**Streptomyces coelicolor valS, Valine--tRNA ligase**

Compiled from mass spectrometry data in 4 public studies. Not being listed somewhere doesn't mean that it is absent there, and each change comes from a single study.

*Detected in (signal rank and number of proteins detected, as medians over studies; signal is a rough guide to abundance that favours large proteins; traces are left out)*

- cultured cells	#310 of 1900 (4 studies, 180 to 650)

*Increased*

- Streptomyces coelicolor colonies grown on SFM agar; strain 2H1I vs wild type: 2× (n=3)
- Streptomyces coelicolor colonies grown on SFM agar; strain 9H1A vs wild type: 2.2× (n=3)